## VWA8 – VWFA domain-containing protein in Felis catus

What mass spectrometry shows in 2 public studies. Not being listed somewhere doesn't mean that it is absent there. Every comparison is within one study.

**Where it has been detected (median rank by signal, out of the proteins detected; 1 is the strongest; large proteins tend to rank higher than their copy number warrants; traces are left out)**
renal cortex  rank 220 of 2600 (1 study)
renal medulla  rank 310 of 2400 (1 study)
oocytes  rank 670 of 3200 (1 study)